CHLRE_02g079800v5, Uncharacterized protein in Chlamydomonas reinhardtii

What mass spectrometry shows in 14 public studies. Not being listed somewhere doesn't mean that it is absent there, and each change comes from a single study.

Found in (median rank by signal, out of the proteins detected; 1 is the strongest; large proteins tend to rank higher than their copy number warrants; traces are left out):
cultured cells	no. 830 of 2600 (11 studies, middle half 630 to 1100)

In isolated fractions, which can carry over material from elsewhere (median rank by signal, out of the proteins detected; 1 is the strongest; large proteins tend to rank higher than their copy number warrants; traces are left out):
cultured cells, thylakoid membranes	no. 120 of 1300 (1 study)
cultured cells, lipid droplets	no. 110 of 390 (1 study)
cultured cells, thylakoids	no. 360 of 2200 (1 study)